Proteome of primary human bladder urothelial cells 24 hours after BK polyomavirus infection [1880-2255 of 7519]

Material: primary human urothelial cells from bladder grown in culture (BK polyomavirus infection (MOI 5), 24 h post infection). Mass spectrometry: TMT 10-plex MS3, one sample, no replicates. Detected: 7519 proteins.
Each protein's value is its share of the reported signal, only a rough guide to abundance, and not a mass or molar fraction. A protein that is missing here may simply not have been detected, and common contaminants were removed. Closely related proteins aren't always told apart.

Isopentenyl-diphosphate Delta-isomerase 1 (IDI1) [Q13907]: 140 ppm; Serine/threonine-protein kinase MARK1 (MARK1) [Q9P0L2]: 140 ppm; Heterogeneous nuclear ribonucleoprotein A0 (HNRNPA0) [Q13151]: 140 ppm; Homeobox protein cut-like 1 (CUX1) [P39880]: 140 ppm; Transcriptional repressor CTCF (CTCF) [P49711]: 140 ppm; Protein phosphatase 3 catalytic subunit alpha (PPP3CA) [Q08209]: 140 ppm; TNF receptor-associated factor 6 (TRAF6) [Q9Y4K3]: 140 ppm; Protein CIP2A (CIP2A) [Q8TCG1]: 140 ppm; Myosin light chain kinase, smooth muscle (MYLK) [Q15746]: 140 ppm; Wings apart-like protein homolog (WAPL) [Q7Z5K2]: 140 ppm; Coronin-2A (CORO2A) [Q92828]: 140 ppm; Dedicator of cytokinesis protein 5 (DOCK5) [Q9H7D0]: 140 ppm; Autophagy-related protein 16-1 (ATG16L1) [E7EVC7]: 140 ppm; Histone-arginine methyltransferase CARM1 (CARM1) [Q86X55]: 140 ppm; Chromosome-associated kinesin KIF4A (KIF4A) [O95239]: 140 ppm; Transcription initiation factor IIE subunit beta (GTF2E2) [P29084]: 140 ppm; Spermatogenesis-defective protein 39 homolog (VIPAS39) [G3V4K3]: 140 ppm; UDP-glucose 4-epimerase (GALE) [Q14376]: 140 ppm; Protein transport protein Sec24B (SEC24B) [O95487]: 140 ppm; Transient receptor potential cation channel subfamily M member 4 (TRPM4) [Q8TD43]: 140 ppm; Protein farnesyltransferase/geranylgeranyltransferase type-1 subunit alpha (FNTA) [P49354]: 140 ppm; Flap endonuclease 1 (FEN1) [P39748]: 140 ppm; RNA polymerase-associated protein RTF1 homolog (RTF1) [Q92541]: 140 ppm; Protein DEK (DEK) [P35659]: 140 ppm.
Inosine triphosphate pyrophosphatase (ITPA) [Q9BY32]: 140 ppm; Arf-GAP with SH3 domain, ANK repeat and PH domain-containing protein 1 (ASAP1) [Q9ULH1]: 140 ppm; D-glutamate cyclase, mitochondrial (DGLUCY) [Q7Z3D6]: 140 ppm; Peroxisomal carnitine O-octanoyltransferase (CROT) [Q9UKG9]: 140 ppm; Cohesin subunit SA-2 (STAG2) [Q8N3U4]: 140 ppm; Proteasome activator complex subunit 3 (PSME3) [P61289]: 140 ppm; Thyroid receptor-interacting protein 6 (TRIP6) [Q15654]: 140 ppm; Septin 10, isoform CRA_c (SEPT10) [B5ME97]: 140 ppm; NAD-capped RNA hydrolase NUDT12 (NUDT12) [Q9BQG2]: 140 ppm; Fibronectin type-III domain-containing protein 3A (FNDC3A) [Q9Y2H6]: 140 ppm; Carnitine O-palmitoyltransferase 2, mitochondrial (CPT2) [P23786]: 140 ppm; Threonylcarbamoyladenosine tRNA methylthiotransferase (CDKAL1) [Q5VV42]: 140 ppm; Zinc finger CCCH domain-containing protein 4 (ZC3H4) [Q9UPT8]: 140 ppm; tRNA (guanine(26)-N(2))-dimethyltransferase (TRMT1) [Q9NXH9]: 140 ppm; 7-dehydrocholesterol reductase (DHCR7) [Q9UBM7]: 140 ppm; Calcium-activated chloride channel regulator 2 (CLCA2) [Q9UQC9]: 140 ppm; Epithelial discoidin domain-containing receptor 1 (DDR1) [Q08345]: 140 ppm; Tubulin alpha-4A chain (TUBA4A) [P68366]: 140 ppm; NFX1-type zinc finger-containing protein 1 (ZNFX1) [Q9P2E3]: 140 ppm; Protein jagged-1 (JAG1) [P78504]: 140 ppm; Cytochrome c oxidase subunit 5B, mitochondrial (COX5B) [P10606]: 140 ppm; Cytochrome b-c1 complex subunit Rieske, mitochondrial (UQCRFS1) [P47985]: 140 ppm; Protein cholesin (CHLSN) [Q9BRJ6]: 140 ppm; STE20/SPS1-related proline-alanine-rich protein kinase (STK39) [Q9UEW8]: 140 ppm.
Protein C10 (C12orf57) [Q99622]: 140 ppm; DNA topoisomerase 3-beta-1 (TOP3B) [O95985]: 140 ppm; High mobility group protein B2 (HMGB2) [P26583]: 140 ppm; ATPase WRNIP1 (WRNIP1) [Q96S55]: 140 ppm; GMP reductase 2 (GMPR2) [H0YNJ6]: 140 ppm; Calcyphosin (CAPS) [Q13938]: 140 ppm; Isocitrate dehydrogenase [NADP], mitochondrial (IDH2) [P48735]: 140 ppm; Mitochondrial-processing peptidase subunit beta (PMPCB) [O75439]: 140 ppm; Phospholipase D1 (PLD1) [Q13393]: 140 ppm; Myotubularin-related protein 5 (SBF1) [O95248]: 140 ppm; Biliverdin reductase A (BLVRA) [P53004]: 140 ppm; TBC1 domain family member 5 (TBC1D5) [Q92609]: 140 ppm; Nibrin (NBN) [O60934]: 140 ppm; Histone-lysine N-methyltransferase EHMT1 (EHMT1) [Q9H9B1]: 140 ppm; BRISC complex subunit Abraxas 2 (ABRAXAS2) [Q15018]: 140 ppm; Small ribosomal subunit protein mS39 (PTCD3) [Q96EY7]: 140 ppm; Peroxisomal membrane protein PEX14 (PEX14) [O75381]: 140 ppm; Oxygen-dependent coproporphyrinogen-III oxidase, mitochondrial (CPOX) [P36551]: 140 ppm; RNA helicase aquarius (AQR) [O60306]: 140 ppm; Quinone oxidoreductase (CRYZ) [Q08257]: 140 ppm; Ras-related protein Rab-14 (RAB14) [P61106]: 140 ppm; Regulatory-associated protein of mTOR (RPTOR) [Q8N122]: 140 ppm; ADP/ATP translocase 3 (SLC25A6) [P12236]: 140 ppm; eIF-2-alpha kinase GCN2 (EIF2AK4) [Q9P2K8]: 140 ppm.
Spartin (SPART) [Q8N0X7]: 140 ppm; Complex I assembly factor ACAD9, mitochondrial (ACAD9) [Q9H845]: 140 ppm; Partitioning defective 3 homolog (PARD3) [Q8TEW0]: 140 ppm; Ubiquitin-conjugating enzyme E2 H (UBE2H) [P62256]: 140 ppm; ATP-dependent RNA helicase SUPV3L1, mitochondrial (SUPV3L1) [Q8IYB8]: 140 ppm; Uroporphyrinogen decarboxylase (UROD) [P06132]: 140 ppm; Guanylate-binding protein 6 (GBP6) [Q6ZN66]: 140 ppm; Transforming acidic coiled-coil-containing protein 1 (TACC1) [O75410]: 140 ppm; ESF1 homolog (ESF1) [Q9H501]: 140 ppm; Inhibitor of nuclear factor kappa-B kinase subunit alpha (CHUK) [O15111]: 140 ppm; GATOR2 complex protein MIOS (MIOS) [Q9NXC5]: 140 ppm; Protein phosphatase Slingshot homolog 1 (SSH1) [Q8WYL5]: 140 ppm; TRAF2 and NCK-interacting protein kinase (TNIK) [Q9UKE5]: 140 ppm; ATP synthase peripheral stalk subunit F6, mitochondrial (ATP5PF) [P18859]: 140 ppm; WD40 repeat-containing protein SMU1 (SMU1) [Q2TAY7]: 140 ppm; TOM1-like protein 2 (TOM1L2) [Q6ZVM7]: 140 ppm; Tropomyosin alpha-4 chain (TPM4) [P67936]: 140 ppm; N-terminal kinase-like protein (SCYL1) [Q96KG9]: 140 ppm; Exocyst complex component 3 (EXOC3) [O60645]: 140 ppm; Serine/threonine-protein kinase OSR1 (OXSR1) [O95747]: 140 ppm; Lysine-rich nucleolar protein 1 (KNOP1) [Q1ED39]: 140 ppm; Protein NOXP20 (FAM114A1) [Q8IWE2]: 140 ppm; Aldehyde dehydrogenase X, mitochondrial (ALDH1B1) [P30837]: 140 ppm; Vacuolar protein sorting-associated protein 45 (VPS45) [Q9NRW7]: 140 ppm.
DNA excision repair protein ERCC-6 (ERCC6) [Q03468]: 140 ppm; Programmed cell death protein 5 (PDCD5) [O14737]: 140 ppm; Protein ITPRID2 (ITPRID2) [P28290]: 140 ppm; WD repeat-containing protein 5 (WDR5) [P61964]: 140 ppm; Active breakpoint cluster region-related protein (ABR) [Q12979]: 140 ppm; Muscleblind-like protein 1 (MBNL1) [Q9NR56]: 140 ppm; DNA polymerase delta catalytic subunit (POLD1) [M0R2B7]: 140 ppm; UBX domain-containing protein 4 (UBXN4) [Q92575]: 140 ppm; Serine/threonine-protein kinase TBK1 (TBK1) [Q9UHD2]: 140 ppm; Syntaxin-binding protein 3 (STXBP3) [O00186]: 140 ppm; Regulator of chromosome condensation (RCC1) [P18754]: 140 ppm; Small ribosomal subunit protein eS25 (RPS25) [P62851]: 140 ppm; Aldo-keto reductase family 1 member B1 (AKR1B1) [P15121]: 140 ppm; TBC1 domain family member 23 (TBC1D23) [Q9NUY8]: 140 ppm; TBC1 domain family member 2A (TBC1D2) [Q9BYX2]: 140 ppm; Protein Hook homolog 2 (HOOK2) [Q96ED9]: 140 ppm; Forkhead box protein K1 (FOXK1) [P85037]: 140 ppm; Sorting nexin-33 (SNX33) [Q8WV41]: 140 ppm; ATP-binding cassette sub-family F member 3 (ABCF3) [Q9NUQ8]: 140 ppm; Plastin-2 (LCP1) [P13796]: 140 ppm; Anterior gradient protein 2 homolog (AGR2) [Q4JM47]: 140 ppm; Damage-control phosphatase ARMT1 (ARMT1) [Q9H993]: 140 ppm; Nesprin-1 (SYNE1) [Q8NF91]: 140 ppm; Islet cell autoantigen 1 (ICA1) [Q05084]: 140 ppm.
Kinesin-like protein KIF13A (KIF13A) [Q9H1H9]: 140 ppm; Cleavage stimulation factor subunit 2 tau variant (CSTF2T) [Q9H0L4]: 140 ppm; Nucleolar complex protein 2 homolog (NOC2L) [Q9Y3T9]: 140 ppm; Peptidyl-prolyl cis-trans isomerase-like 1 (PPIL1) [Q9Y3C6]: 140 ppm; Thioredoxin domain-containing protein 12 (TXNDC12) [O95881]: 140 ppm; MORC family CW-type zinc finger protein 3 (MORC3) [Q14149]: 140 ppm; Lambda-crystallin homolog (CRYL1) [Q9Y2S2]: 140 ppm; Serine/arginine-rich splicing factor 9 (SRSF9) [Q13242]: 140 ppm; DENN domain-containing protein 4C (DENND4C) [Q5VZ89]: 140 ppm; Constitutive coactivator of peroxisome proliferator-activated receptor gamma (FAM120B) [F5GY05]: 140 ppm; THO complex subunit 1 (THOC1) [Q96FV9]: 140 ppm; Leucine-rich repeat transmembrane protein FLRT3 (FLRT3) [Q9NZU0]: 140 ppm; Cytochrome b-c1 complex subunit 2, mitochondrial (UQCRC2) [P22695]: 140 ppm; Striatin-3 (STRN3) [Q13033]: 140 ppm; AP-3 complex subunit mu-1 (AP3M1) [Q9Y2T2]: 140 ppm; RNA-binding protein Raly (RALY) [Q9UKM9]: 140 ppm; 2-hydroxyacyl-CoA lyase 2 (ILVBL) [A1L0T0]: 140 ppm; F-BAR domain only protein 2 (FCHO2) [Q0JRZ9]: 140 ppm; Lanosterol synthase (LSS) [P48449]: 140 ppm; 28S ribosomal protein S7, mitochondrial (MRPS7) [J3QLS3]: 140 ppm; Serine/threonine-protein kinase 26 (STK26) [B4E0Y9]: 140 ppm; Protein transport protein Sec61 subunit alpha isoform 1 (SEC61A1) [B4DR61]: 140 ppm; CCHC-type zinc finger nucleic acid binding protein (CNBP) [P62633]: 140 ppm; mRNA export factor RAE1 (RAE1) [P78406]: 130 ppm.
Nucleoporin p54 (NUP54) [Q7Z3B4]: 130 ppm; PEST proteolytic signal-containing nuclear protein (PCNP) [Q8WW12]: 130 ppm; Mitofusin-2 (MFN2) [O95140]: 130 ppm; A-kinase anchor protein 17A (AKAP17A) [Q02040]: 130 ppm; SURP and G-patch domain-containing protein 1 (SUGP1) [Q8IWZ8]: 130 ppm; Adenine phosphoribosyltransferase (APRT) [P07741]: 130 ppm; Ran-specific GTPase-activating protein (RANBP1) [P43487]: 130 ppm; Chromatin target of PRMT1 protein (CHTOP) [Q9Y3Y2]: 130 ppm; Mitogen-activated protein kinase kinase kinase kinase 4 (MAP4K4) [O95819]: 130 ppm; Serine/arginine-rich splicing factor 10 (SRSF10) [O75494]: 130 ppm; Kinesin light chain 3 (KLC3) [Q6P597]: 130 ppm; 60S ribosomal protein L36a (RPL36A) [J3KQN4]: 130 ppm; Lamina-associated polypeptide 2, isoform alpha (TMPO) [P42166]: 130 ppm; Pre-mRNA-processing factor 40 homolog A (PRPF40A) [O75400]: 130 ppm; Density-regulated protein (DENR) [O43583]: 130 ppm; NHL repeat-containing protein 2 (NHLRC2) [Q8NBF2]: 130 ppm; La-related protein 4B (LARP4B) [Q92615]: 130 ppm; Superkiller complex protein 8 (SKIC8) [Q9GZS3]: 130 ppm; Pre-mRNA-splicing factor 18 (PRPF18) [Q99633]: 130 ppm; Rho GTPase-activating protein 18 (ARHGAP18) [Q8N392]: 130 ppm; Endothelial differentiation-related factor 1 (EDF1) [O60869]: 130 ppm; Dynactin subunit 4 (DCTN4) [Q9UJW0]: 130 ppm; Small ribosomal subunit protein eS4, Y isoform 1 (RPS4Y1) [P22090]: 130 ppm; Cytochrome b-c1 complex subunit 7 (UQCRB) [P14927]: 130 ppm.
Immunoglobulin-binding protein 1 (IGBP1) [P78318]: 130 ppm; Fructose-2,6-bisphosphatase TIGAR (TIGAR) [Q9NQ88]: 130 ppm; Negative elongation factor A (NELFA) [Q9H3P2]: 130 ppm; Retinoblastoma-associated protein (RB1) [P06400]: 130 ppm; Nuclear RNA export factor 1 (NXF1) [Q9UBU9]: 130 ppm; Inactive tyrosine-protein kinase 7 (PTK7) [Q13308]: 130 ppm; Glucosamine 6-phosphate N-acetyltransferase (GNPNAT1) [Q96EK6]: 130 ppm; Polypeptide N-acetylgalactosaminyltransferase 3 (GALNT3) [Q14435]: 130 ppm; Ran-binding protein 3 (RANBP3) [Q9H6Z4]: 130 ppm; Phosphomannomutase 2 (PMM2) [O15305]: 130 ppm; DDB1- and CUL4-associated factor 13 (DCAF13) [Q9NV06]: 130 ppm; Vacuolar protein sorting-associated protein 53 homolog (VPS53) [Q5VIR6]: 130 ppm; Phosphatidylinositol 3,4,5-trisphosphate 5-phosphatase 2 (INPPL1) [O15357]: 130 ppm; Transcription factor BTF3 homolog 4 (BTF3L4) [Q96K17]: 130 ppm; Thymidine phosphorylase (TYMP) [P19971]: 130 ppm; NHS-like protein 1 (NHSL1) [Q5SYE7]: 130 ppm; tRNA methyltransferase 10 homolog A (TRMT10A) [Q8TBZ6]: 130 ppm; General transcription and DNA repair factor IIH helicase/translocase subunit XPB (ERCC3) [P19447]: 130 ppm; Rac GTPase-activating protein 1 (RACGAP1) [Q9H0H5]: 130 ppm; Sulfatase-modifying factor 2 (SUMF2) [J3KQJ1]: 130 ppm; Fibroblast growth factor-binding protein 1 (FGFBP1) [Q14512]: 130 ppm; [F-actin]-monooxygenase MICAL2 (MICAL2) [O94851]: 130 ppm; Glycerol-3-phosphate phosphatase (PGP) [A6NDG6]: 130 ppm; Helicase-like transcription factor (HLTF) [Q14527]: 130 ppm.
ATPase family AAA domain-containing protein 2 (ATAD2) [Q6PL18]: 130 ppm; Prefoldin subunit 5 (PFDN5) [Q99471]: 130 ppm; LRP chaperone MESD (MESD) [Q14696]: 130 ppm; Surfeit locus protein 6 (SURF6) [O75683]: 130 ppm; Replication factor C subunit 1 (RFC1) [P35251]: 130 ppm; Rootletin (CROCC) [Q5TZA2]: 130 ppm; Zinc finger CCCH domain-containing protein 7A (ZC3H7A) [Q8IWR0]: 130 ppm; Zinc finger Ran-binding domain-containing protein 2 (ZRANB2) [O95218]: 130 ppm; Zinc finger protein 385A (ZNF385A) [Q96PM9]: 130 ppm; Transportin-3 (TNPO3) [C9J7E5]: 130 ppm; Signal transducing adapter molecule 2 (STAM2) [O75886]: 130 ppm; Trafficking protein particle complex subunit 11 (TRAPPC11) [Q7Z392]: 130 ppm; Anoctamin-6 (ANO6) [Q4KMQ2]: 130 ppm; Anaphase-promoting complex subunit 4 (ANAPC4) [Q9UJX5]: 130 ppm; Beta-centractin (ACTR1B) [P42025]: 130 ppm; 1-phosphatidylinositol 4,5-bisphosphate phosphodiesterase gamma-1 (PLCG1) [P19174]: 130 ppm; Matrix metalloproteinase-14 (MMP14) [P50281]: 130 ppm; Striatin-4 (STRN4) [Q9NRL3]: 130 ppm; Sorting nexin-2 (SNX2) [O60749]: 130 ppm; Mannosyl-oligosaccharide glucosidase (MOGS) [Q13724]: 130 ppm; Prostaglandin E synthase 2 (PTGES2) [Q9H7Z7]: 130 ppm; 6-phosphogluconolactonase (PGLS) [O95336]: 130 ppm; Nuclear valosin-containing protein-like (NVL) [O15381]: 130 ppm; BAG family molecular chaperone regulator 5 (BAG5) [Q9UL15]: 130 ppm.
Prolyl endopeptidase-like (PREPL) [Q4J6C6]: 130 ppm; Long-chain fatty acid transport protein 4 (SLC27A4) [Q6P1M0]: 130 ppm; Casein kinase I isoform delta (CSNK1D) [H7BYT1]: 130 ppm; Actin-histidine N-methyltransferase (SETD3) [Q86TU7]: 130 ppm; Transcription factor p65 (RELA) [Q04206]: 130 ppm; Dehydrogenase/reductase SDR family member 2, mitochondrial (DHRS2) [Q13268]: 130 ppm; Gamma-tubulin complex component 2 (TUBGCP2) [Q9BSJ2]: 130 ppm; Cytochrome c1, heme protein, mitochondrial (CYC1) [P08574]: 130 ppm; Regulation of nuclear pre-mRNA domain-containing protein 2 (RPRD2) [Q5VT52]: 130 ppm; DNA ligase 1 (LIG1) [P18858]: 130 ppm; Thymidylate kinase (DTYMK) [P23919]: 130 ppm; U3 small nucleolar RNA-associated protein 6 homolog (UTP6) [Q9NYH9]: 130 ppm; TRAF-type zinc finger domain-containing protein 1 (TRAFD1) [O14545]: 130 ppm; Aldo-keto reductase family 1 member C1 (AKR1C1) [Q04828]: 130 ppm; Adenosine 5'-monophosphoramidase HINT1 (HINT1) [P49773]: 130 ppm; G patch domain-containing protein 1 (GPATCH1) [Q9BRR8]: 130 ppm; WD repeat-containing protein 11 (WDR11) [Q9BZH6]: 130 ppm; Glutaminase kidney isoform, mitochondrial (GLS) [O94925]: 130 ppm; Enoyl-CoA delta isomerase 1, mitochondrial (ECI1) [P42126]: 130 ppm; WAS protein family homolog 2 (WASH2P) [Q6VEQ5]: 130 ppm; SUN domain-containing protein 2 (SUN2) [Q9UH99]: 130 ppm; DnaJ homolog subfamily A member 4 (DNAJA4) [Q8WW22]: 130 ppm; 40S ribosomal protein S15 (RPS15) [K7ELC2]: 130 ppm; Calcium-transporting ATPase type 2C member 1 (ATP2C1) [P98194]: 130 ppm.
RNA polymerase II-associated factor 1 homolog (PAF1) [Q8N7H5]: 130 ppm; Ubiquitin-like domain-containing CTD phosphatase 1 (UBLCP1) [Q8WVY7]: 130 ppm; Heterogeneous nuclear ribonucleoprotein L-like (HNRNPLL) [Q8WVV9]: 130 ppm; 6-phosphofructo-2-kinase/fructose-2,6-bisphosphatase 2 (PFKFB2) [O60825]: 130 ppm; Proteasome activator complex subunit 4 (PSME4) [Q14997]: 130 ppm; Vesicle-associated membrane protein 8 (VAMP8) [Q9BV40]: 130 ppm; [Pyruvate dehydrogenase (acetyl-transferring)] kinase isozyme 1, mitochondrial (PDK1) [Q15118]: 130 ppm; U3 small nucleolar ribonucleoprotein protein MPP10 (MPHOSPH10) [O00566]: 130 ppm; 26S proteasome non-ATPase regulatory subunit 13 (PSMD13) [Q9UNM6]: 130 ppm; Persulfide dioxygenase ETHE1, mitochondrial (ETHE1) [M0QXB5]: 130 ppm; Nucleosome assembly protein 1-like 4 (NAP1L4) [Q99733]: 130 ppm; Flotillin-1 (FLOT1) [O75955]: 130 ppm; THO complex subunit 3 (THOC3) [Q96J01]: 130 ppm; Probable ATP-dependent RNA helicase DDX56 (DDX56) [Q9NY93]: 130 ppm; A-kinase anchor protein 1, mitochondrial (AKAP1) [Q92667]: 130 ppm; Twinfilin-2 (TWF2) [Q6IBS0]: 130 ppm; BOS complex subunit NCLN (NCLN) [Q969V3]: 130 ppm; SR-related and CTD-associated factor 4 (SCAF4) [O95104]: 130 ppm; Transmembrane protein 87A (TMEM87A) [Q8NBN3]: 130 ppm; Heat shock 70 kDa protein 14 (HSPA14) [Q0VDF9]: 130 ppm; Serine/threonine-protein phosphatase PP1-beta catalytic subunit (PPP1CB) [P62140]: 130 ppm; Aspartate--tRNA ligase, mitochondrial (DARS2) [Q6PI48]: 130 ppm; Endophilin-B1 (SH3GLB1) [Q9Y371]: 130 ppm; Tetratricopeptide repeat protein 27 (TTC27) [Q6P3X3]: 130 ppm.
AP-4 complex subunit epsilon-1 (AP4E1) [Q9UPM8]: 130 ppm; tRNA:m(4)X modification enzyme TRM13 homolog (TRMT13) [Q9NUP7]: 130 ppm; HBS1-like protein (HBS1L) [Q9Y450]: 130 ppm; FYVE and coiled-coil domain-containing protein 1 (FYCO1) [Q9BQS8]: 130 ppm; Phosphatidylethanolamine-binding protein 1 (PEBP1) [P30086]: 130 ppm; Rabenosyn-5 (RBSN) [Q9H1K0]: 130 ppm; Coronin-7 (CORO7) [P57737]: 130 ppm; Phosphatidylinositol-binding clathrin assembly protein (PICALM) [Q13492]: 130 ppm; 3-hydroxyisobutyryl-CoA hydrolase, mitochondrial (HIBCH) [Q6NVY1]: 130 ppm; Endonuclease domain-containing 1 protein (ENDOD1) [O94919]: 130 ppm; DnaJ homolog subfamily C member 16 (DNAJC16) [Q9Y2G8]: 130 ppm; Endoribonuclease LACTB2 (LACTB2) [Q53H82]: 130 ppm; Synaptosomal-associated protein 29 (SNAP29) [O95721]: 130 ppm; Periodic tryptophan protein 1 homolog (PWP1) [Q13610]: 130 ppm; Fibronectin type III domain-containing protein 3B (FNDC3B) [Q53EP0]: 130 ppm; Unconventional myosin-Vb (MYO5B) [Q9ULV0]: 130 ppm; FAS-associated factor 1 (FAF1) [Q9UNN5]: 130 ppm; Lysophosphatidylcholine acyltransferase 2 (LPCAT2) [Q7L5N7]: 130 ppm; Protein FAM91A1 (FAM91A1) [Q658Y4]: 130 ppm; Tumor susceptibility gene 101 protein (TSG101) [Q99816]: 130 ppm; Splicing factor U2AF 65 kDa subunit (U2AF2) [P26368]: 130 ppm; Caspase-8 (CASP8) [Q14790]: 130 ppm; ATP-dependent RNA helicase DDX54 (DDX54) [Q8TDD1]: 130 ppm; Galectin-8 (LGALS8) [O00214]: 130 ppm.
Serine/threonine-protein phosphatase 2A activator (PTPA) [Q15257]: 130 ppm; cAMP-dependent protein kinase type I-alpha regulatory subunit (PRKAR1A) [P10644]: 130 ppm; 1-phosphatidylinositol 4,5-bisphosphate phosphodiesterase delta-1 (PLCD1) [P51178]: 130 ppm; Kinesin-like protein KIF14 (KIF14) [Q15058]: 130 ppm; Abscission/NoCut checkpoint regulator (ZFYVE19) [Q96K21]: 130 ppm; Actin-related protein 3B (ACTR3B) [Q9P1U1]: 130 ppm; Enoyl-CoA delta isomerase 2 (ECI2) [O75521]: 130 ppm; Leupaxin (LPXN) [O60711]: 130 ppm; Exocyst complex component 2 (EXOC2) [Q96KP1]: 130 ppm; Neurolysin, mitochondrial (NLN) [Q9BYT8]: 130 ppm; Nucleolar protein 10 (NOL10) [Q9BSC4]: 130 ppm; Trinucleotide repeat-containing gene 6A protein (TNRC6A) [Q8NDV7]: 130 ppm; KN motif and ankyrin repeat domain-containing protein 1 (KANK1) [Q14678]: 130 ppm; Protein HTATIP2 (HTATIP2) [Q9BUP3]: 130 ppm; Maestro heat-like repeat-containing protein family member 1 (MROH1) [Q8NDA8]: 130 ppm; Golgi integral membrane protein 4 (GOLIM4) [O00461]: 130 ppm; Endophilin-B2 (SH3GLB2) [B7ZC38]: 130 ppm; Breast cancer anti-estrogen resistance protein 1 (BCAR1) [P56945]: 130 ppm; Developmentally-regulated GTP-binding protein 2 (DRG2) [P55039]: 130 ppm; Pleckstrin homology-like domain family B member 1 (PHLDB1) [Q86UU1]: 130 ppm; Insulin receptor substrate 1 (IRS1) [P35568]: 130 ppm; NADH dehydrogenase [ubiquinone] 1 beta subcomplex subunit 7 (NDUFB7) [P17568]: 130 ppm; CREB-binding protein (CREBBP) [Q92793]: 130 ppm; Mitochondrial disaggregase (CLPB) [Q9H078]: 130 ppm.
NF-kappa-B-repressing factor (NKRF) [O15226]: 130 ppm; Thiopurine S-methyltransferase (TPMT) [P51580]: 130 ppm; BLOC-2 complex member HPS3 (HPS3) [Q969F9]: 130 ppm; Mevalonate kinase (MVK) [Q03426]: 130 ppm; GDP-mannose 4,6 dehydratase (GMDS) [O60547]: 130 ppm; Retinoid-inducible serine carboxypeptidase (SCPEP1) [Q9HB40]: 120 ppm; CWF19-like protein 1 (CWF19L1) [Q69YN2]: 120 ppm; Synaptic vesicle membrane protein VAT-1 homolog (VAT1) [Q99536]: 120 ppm; Myotubularin (MTM1) [Q13496]: 120 ppm; DNA mismatch repair protein Msh2 (MSH2) [P43246]: 120 ppm; Charged multivesicular body protein 7 (CHMP7) [Q8WUX9]: 120 ppm; RNA-binding protein 4 (RBM4) [Q9BWF3]: 120 ppm; Myosin light chain 3 (MYL3) [P08590]: 120 ppm; NEDD8-activating enzyme E1 catalytic subunit (UBA3) [Q8TBC4]: 120 ppm; Serine/threonine-protein phosphatase 6 regulatory subunit 2 (PPP6R2) [O75170]: 120 ppm; ADP-ribosylation factor GTPase-activating protein 2 (ARFGAP2) [Q8N6H7]: 120 ppm; Neurobeachin-like protein 2 (NBEAL2) [Q6ZNJ1]: 120 ppm; Nucleoredoxin (NXN) [Q6DKJ4]: 120 ppm; tRNA (guanine(27)-N(2))-dimethyltransferase (TRMT1L) [Q7Z2T5]: 120 ppm; Crooked neck-like protein 1 (CRNKL1) [Q9BZJ0]: 120 ppm; Guanine nucleotide-binding protein-like 3-like protein (GNL3L) [Q9NVN8]: 120 ppm; ADP-ribose pyrophosphatase, mitochondrial (NUDT9) [Q9BW91]: 120 ppm; DnaJ homolog subfamily C member 8 (DNAJC8) [O75937]: 120 ppm; Non-histone chromosomal protein HMG-14 (HMGN1) [P05114]: 120 ppm.
Alpha-soluble NSF attachment protein (NAPA) [P54920]: 120 ppm; Sepiapterin reductase (SPR) [P35270]: 120 ppm; Plastin-1 (PLS1) [Q14651]: 120 ppm; Proteasome subunit beta type-6 (PSMB6) [P28072]: 120 ppm; 2-oxoisovalerate dehydrogenase subunit alpha, mitochondrial (BCKDHA) [F5H5P2]: 120 ppm; Telomerase-binding protein EST1A (SMG6) [Q86US8]: 120 ppm; Eukaryotic translation initiation factor 2D (EIF2D) [P41214]: 120 ppm; Angiopoietin-related protein 4 (ANGPTL4) [Q9BY76]: 120 ppm; Crk-like protein (CRKL) [P46109]: 120 ppm; NADH-cytochrome b5 reductase 2 (CYB5R2) [Q6BCY4]: 120 ppm; Glutathione S-transferase Mu 3 (GSTM3) [P21266]: 120 ppm; FH1/FH2 domain-containing protein 1 (FHOD1) [Q9Y613]: 120 ppm; Dihydropyrimidinase-related protein 1 (CRMP1) [Q14194]: 120 ppm; Peptidyl-prolyl cis-trans isomerase NIMA-interacting 1 (PIN1) [Q13526]: 120 ppm; Glucosamine-6-phosphate isomerase 1 (GNPDA1) [D6RFF8]: 120 ppm; tRNA endonuclease ANKZF1 (ANKZF1) [Q9H8Y5]: 120 ppm; mRNA cap guanine-N(7) methyltransferase (RNMT) [O43148]: 120 ppm; AP-1 complex subunit gamma-like 2 (AP1G2) [O75843]: 120 ppm; SWI/SNF-related matrix-associated actin-dependent regulator of chromatin subfamily E member 1 (SMARCE1) [Q969G3]: 120 ppm; Nuclear autoantigen Sp-100 (SP100) [P23497]: 120 ppm; Prostaglandin F2 receptor negative regulator (PTGFRN) [Q9P2B2]: 120 ppm; Adenosine deaminase (ADA) [P00813]: 120 ppm; Retinoic acid receptor RXR-beta (RXRB) [P28702]: 120 ppm; Kinesin-like protein KIF2C (KIF2C) [Q99661]: 120 ppm.
Shootin-1 (SHTN1) [A0MZ66]: 120 ppm; Serine/threonine-protein kinase 38 (STK38) [Q15208]: 120 ppm; Myosin light chain 6B (MYL6B) [P14649]: 120 ppm; Ras-related protein Rab-10 (RAB10) [P61026]: 120 ppm; Ephrin-B2 (EFNB2) [P52799]: 120 ppm; Arfaptin-1 (ARFIP1) [P53367]: 120 ppm; Creatine kinase B-type (CKB) [P12277]: 120 ppm; Actin-related protein 2/3 complex subunit 5-like protein (ARPC5L) [Q9BPX5]: 120 ppm; Tyrosine--tRNA ligase, mitochondrial (YARS2) [Q9Y2Z4]: 120 ppm; CDKN2A-interacting protein (CDKN2AIP) [Q9NXV6]: 120 ppm; Transcription termination factor 2 (TTF2) [Q9UNY4]: 120 ppm; Acylglycerol kinase, mitochondrial (AGK) [Q53H12]: 120 ppm; Probable ATP-dependent RNA helicase DDX20 (DDX20) [Q9UHI6]: 120 ppm; SLIT-ROBO Rho GTPase-activating protein 1 (SRGAP1) [Q7Z6B7]: 120 ppm; Protein XRP2 (RP2) [O75695]: 120 ppm; Calcium-binding and coiled-coil domain-containing protein 2 (CALCOCO2) [Q13137]: 120 ppm.